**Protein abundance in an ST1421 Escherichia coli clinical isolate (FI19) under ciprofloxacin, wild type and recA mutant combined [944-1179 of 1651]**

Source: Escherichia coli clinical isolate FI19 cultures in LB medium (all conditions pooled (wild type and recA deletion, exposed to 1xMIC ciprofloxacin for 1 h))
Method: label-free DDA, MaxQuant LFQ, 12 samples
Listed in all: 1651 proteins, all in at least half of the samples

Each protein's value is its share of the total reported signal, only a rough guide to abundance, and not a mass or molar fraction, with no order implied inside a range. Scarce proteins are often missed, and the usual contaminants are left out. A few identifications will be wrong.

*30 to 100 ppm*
Gene,Description
ahr,NADPH-dependent aldehyde reductase Ahr
allR,HTH-type transcriptional repressor AllR
alr,Alanine racemase
arcB,Aerobic respiration two-component sensor histidine kinase ArcB
argE,Acetylornithine deacetylase
argG,Argininosuccinate synthase
argH,Argininosuccinate lyase
aroD,Type I 3-dehydroquinate dehydratase
avtA,Valine--pyruvate transaminase
baeR,Two-component system response regulator BaeR
bcsZ,Cellulase
birA,Bifunctional biotin--[acetyl-CoA-carboxylase] ligase/biotin operon repressor BirA
blaEC,BlaEC family class C beta-lactamase
blc,Outer membrane lipoprotein Blc
carB,Carbamoyl-phosphate synthase large subunit
cbpA,Curved DNA-binding protein
coaA,Type I pantothenate kinase
coaE,Dephospho-CoA kinase
corA,Magnesium/cobalt transporter CorA
cptA,Phosphoethanolamine transferase CptA
cutC,Copper homeostasis protein CutC
dacB,Serine-type D-Ala-D-Ala carboxypeptidase
dapF,Diaminopimelate epimerase
dauA,C4-dicarboxylic acid transporter DauA
dkgA,"2,5-didehydrogluconate reductase DkgA"
dmsD,Tat proofreading chaperone DmsD
dnaC,DNA replication protein DnaC
dsbC,Bifunctional protein-disulfide isomerase/oxidoreductase DsbC
dtd,D-tyrosyl-tRNA(Tyr) deacylase
ECFI19_03460,oxidase involved in cellulose synthesis
ECFI19_03566,D-inositol-3-phosphate glycosyltransferase
emrA,Multidrug efflux MFS transporter periplasmic adaptor subunit EmrA
exbD,TonB system transport protein ExbD
exuR,Transcriptional regulator ExuR
fabR,HTH-type transcriptional repressor FabR
fadD,Long-chain-fatty-acid--CoA ligase FadD
FAZ83_01420,GTP-binding protein
FAZ83_01560,NAD(P)-dependent oxidoreductase
FAZ83_01625,D-lactate dehydrogenase
FAZ83_01905,VOC family protein
FAZ83_01945,Hydrolase
FAZ83_02240,DUF1889 family protein
FAZ83_02340,DUF488 domain-containing protein
FAZ83_02510,Sulfurtransferase
FAZ83_03000,Cyclopropane fatty acyl phospholipid synthase
FAZ83_03225,TetR/AcrR family transcriptional regulator
FAZ83_03385,Dimethyl sulfoxide reductase subunit A
FAZ83_03810,Bifunctional glutathionylspermidine amidase/synthase
FAZ83_03910,Alcohol dehydrogenase
FAZ83_04030,DUF1190 family protein
FAZ83_04055,Accessory factor UbiK family protein
FAZ83_04120,SH3 domain-containing protein
FAZ83_04275,Gfo/Idh/MocA family oxidoreductase
FAZ83_04365,LysR family transcriptional regulator
FAZ83_04905,N-acetylmannosamine-6-phosphate 2-epimerase
FAZ83_04955,Cell division protein ZapE
FAZ83_05240,SecY-interacting protein
FAZ83_05300,Sugar ABC transporter ATP-binding protein
FAZ83_05395,AMIN domain-containing protein
FAZ83_05415,Pitrilysin
FAZ83_05450,Prolipoprotein diacylglyceryl transferase
FAZ83_05760,YgeY family selenium metabolism-linked hydrolase
FAZ83_06045,Erythrose-4-phosphate dehydrogenase
FAZ83_06160,YggU family protein
FAZ83_06790,ABC transporter ATP-binding protein
FAZ83_06960,D-alanine--D-alanine ligase B
FAZ83_07280,Carbamoyl-phosphate synthase small subunit
FAZ83_07525,Glycine cleavage system transcriptional repressor
FAZ83_08305,Uracil-DNA glycosylase
FAZ83_08465,Sigma factor-binding protein Crl
FAZ83_09120,Fructokinase
FAZ83_09900,Asparagine synthase B
FAZ83_09985,Zinc ribbon-containing protein
FAZ83_10845,HTH-type transcriptional regulator GntR
FAZ83_11055,GMP/IMP nucleotidase
FAZ83_11375,NAD(P)/FAD-dependent oxidoreductase
FAZ83_12175,Endopeptidase La
FAZ83_12205,ABC transporter ATP-binding protein
FAZ83_12460,Hydrolase
FAZ83_12815,Fructuronate reductase
FAZ83_12985,DUF2501 domain-containing protein
FAZ83_13085,YjjI family glycine radical enzyme
FAZ83_13125,Phosphoserine phosphatase
FAZ83_13305,GntR family transcriptional regulator
FAZ83_13375,DUF937 domain-containing protein
FAZ83_14370,DUF484 domain-containing protein
FAZ83_14885,DUF480 domain-containing protein
FAZ83_15120,NAD(P)-dependent oxidoreductase
FAZ83_15130,Heavy metal-binding domain-containing protein
FAZ83_16930,DNA polymerase III subunit gamma/tau
FAZ83_16965,Inosine/guanosine kinase
FAZ83_17625,Nif3-like dinuclear metal center hexameric protein
FAZ83_17725,GntR family transcriptional regulator
FAZ83_17910,DUF465 domain-containing protein
FAZ83_20265,TyrR family transcriptional regulator
FAZ83_20520,Bifunctional aspartate kinase/homoserine dehydrogenase II
FAZ83_20890,Thymidine kinase
FAZ83_20945,Voltage-gated potassium channel protein
FAZ83_21255,DUF4092 domain-containing protein
FAZ83_22180,RnfH family protein
FAZ83_22315,Deoxyribonuclease V
FAZ83_22510,Catecholate siderophore receptor Fiu
FAZ83_24130,Metal-dependent hydrolase
FAZ83_24275,PTS mannitol transporter subunit IICBA
FAZ83_25100,FadR family transcriptional regulator
fecB,Fe(3+) dicitrate ABC transporter substrate-binding protein FecB
fetA,Iron ABC transporter ATP-binding protein FetA
fldB,Flavodoxin FldB
folK,2-amino-4-hydroxy-6-hydroxymethyldihydropteridine diphosphokinase
frsA,Esterase FrsA
ftsN,Cell division protein FtsN
fucO,Lactaldehyde reductase
fucU,L-fucose mutarotase
gap,Type I glyceraldehyde-3-phosphate dehydrogenase
ghoS,Type V toxin-antitoxin system endoribonuclease antitoxin GhoS
ghrA,Glyoxylate/hydroxypyruvate reductase GhrA
glgA,Glycogen synthase GlgA
gloC,Hydroxyacylglutathione hydrolase GloC
glpA,Anaerobic glycerol-3-phosphate dehydrogenase subunit A
gntK,Gluconokinase
gpmB,Phosphoglycerate mutase GpmB
hemN,Oxygen-independent coproporphyrinogen III oxidase
hemY,Protoheme IX biogenesis protein HemY
hflD,High frequency lysogenization protein HflD
hisG,ATP phosphoribosyltransferase
hscB,Co-chaperone HscB
hslR,Ribosome-associated heat shock protein Hsp15
htpX,Protease HtpX
hybE,Hydrogenase-2 assembly chaperone
hypB,Hydrogenase nickel incorporation protein HypB
iclR,Glyoxylate bypass operon transcriptional repressor IclR
ilvD,Dihydroxy-acid dehydratase
iscU,Fe-S cluster assembly scaffold IscU
ldtD,"L,D-transpeptidase"
ldtE,"L,D-transpeptidase LdtE"
lepB,Signal peptidase I
lipB,Lipoyl(Octanoyl) transferase LipB
lldD,Quinone-dependent L-lactate dehydrogenase
lolB,Lipoprotein localization protein LolB
lpxC,UDP-3-O-acyl-N-acetylglucosamine deacetylase
lysC,Lysine-sensitive aspartokinase 3
malS,Alpha-amylase
malT,HTH-type transcriptional regulator MalT
malZ,Maltodextrin glucosidase
mgtA,Magnesium-translocating P-type ATPase
miaA,tRNA (Adenosine(37)-N6)-dimethylallyltransferase MiaA
mlaA,Phospholipid-binding lipoprotein MlaA
moaC,Cyclic pyranopterin monophosphate synthase MoaC
modE,Molybdenum-dependent transcriptional regulator
msbB,Lauroyl-Kdo(2)-lipid IV(A) myristoyltransferase
msrA,Peptide-methionine (S)-S-oxide reductase MsrA
murG,Undecaprenyldiphospho-muramoylpentapeptide beta-N-acetylglucosaminyltransferase
nadC,Carboxylating nicotinate-nucleotide diphosphorylase
nagA,N-acetylglucosamine-6-phosphate deacetylase
nagK,N-acetylglucosamine kinase
nfeF,NADPH-dependent ferric chelate reductase
nikD,Nickel import ATP-binding protein NikD
nikR,Nickel-responsive transcriptional regulator NikR
osmF,Glycine betaine ABC transporter substrate-binding protein OsmF
pabC,Aminodeoxychorismate lyase
panM,Aspartate 1-decarboxylase autocleavage activator PanM
pcnB,Polynucleotide adenylyltransferase PcnB
pdxI,Pyridoxine 4-dehydrogenase
pdxK,Pyridoxine/pyridoxal/pyridoxamine kinase
pfkB,6-phosphofructokinase II
pgeF,Polyphenol oxidase
phoU,Phosphate signaling complex protein PhoU
potA,Spermidine/putrescine ABC transporter ATP-binding protein PotA
ppk1,Polyphosphate kinase 1
ppsR,Posphoenolpyruvate synthetase regulatory kinase/phosphorylase PpsR
ppx,Exopolyphosphatase
pqiB,Intermembrane transport protein PqiB
preA,NAD-dependent dihydropyrimidine dehydrogenase subunit PreA
prfA,Peptide chain release factor 1
pstS,Phosphate ABC transporter substrate-binding protein PstS
ptsP,Phosphoenolpyruvate--protein phosphotransferase
purD,Phosphoribosylamine--glycine ligase
purN,Phosphoribosylglycinamide formyltransferase
pyrB,Aspartate carbamoyltransferase
pyrC,Dihydroorotase
queF,NADPH-dependent 7-cyano-7-deazaguanine reductase QueF
ratA,Type II toxin-antitoxin system toxin RatA
rbsD,D-ribose pyranase
rcnB,Ni(II)/Co(II) efflux transporter accessory subunit RcnB
recQ,ATP-dependent DNA helicase RecQ
recR,Recombination protein RecR
relA,GTP diphosphokinase
rep,DNA helicase Rep
rfaF,ADP-heptose--LPS heptosyltransferase RfaF
rffA,"dTDP-4-amino-4,6-dideoxygalactose transaminase"
ribF,Bifunctional riboflavin kinase/FAD synthetase
rimI,Ribosomal-protein-alanine N-acetyltransferase
rlhA,23S rRNA 5-hydroxycytidine C2501 synthase
rlmG,23S rRNA (Guanine(1835)-N(2))-methyltransferase RlmG
rluF,23S rRNA pseudouridine(2604) synthase RluF
rplW,50S ribosomal protein L23
rseA,Anti-sigma-E factor RseA
rseB,Sigma-E factor regulatory protein RseB
rsmE,16S rRNA (Uracil(1498)-N(3))-methyltransferase
ruvX,Holliday junction resolvase RuvX
sdhB,Succinate dehydrogenase iron-sulfur subunit
selB,Selenocysteine-specific translation elongation factor
slmA,Nucleoid occlusion factor SlmA
sltY,Murein transglycosylase
sohB,Protease SohB
sppA,Signal peptide peptidase SppA
srlB,PTS glucitol/sorbitol transporter subunit IIA
srlD,Sorbitol-6-phosphate dehydrogenase
tamA,Autotransporter assembly complex protein TamA
tcyJ,Cystine ABC transporter substrate-binding protein
thiL,Thiamine-phosphate kinase
thrC,Threonine synthase
tolA,Cell envelope integrity protein TolA
tolR,Colicin uptake protein TolR
trkA,Trk system potassium transporter TrkA
trmD,tRNA (Guanosine(37)-N1)-methyltransferase TrmD
trpR,Trp operon repressor
truA,tRNA pseudouridine(38-40) synthase TruA
truC,tRNA pseudouridine(65) synthase TruC
tsaB,tRNA (Adenosine(37)-N6)-threonylcarbamoyltransferase complex dimerization subunit type 1 TsaB
ttdA,L(+)-tartrate dehydratase subunit alpha
tusA,Sulfurtransferase TusA
tusB,Sulfurtransferase complex subunit TusB
ubiI,FAD-dependent 2-octaprenylphenol hydroxylase
ugpQ,Glycerophosphodiester phosphodiesterase
wzc,Tyrosine-protein kinase Wzc
xerC,Tyrosine recombinase XerC
xseB,Exodeoxyribonuclease VII small subunit
yebF,Protein YebF
yefM,YoeB-YefM toxin-antitoxin system antitoxin YefM
ygaP,Thiosulfate sulfurtransferase YgaP
yigB,5-amino-6-(5-phospho-D-ribitylamino)uracil phosphatase YigB
yjjX,Non-canonical purine NTP phosphatase
yqfB,UPF0267 protein YqfB
ytfB,Cell division protein YtfB
zur,Zinc uptake transcriptional repressor Zur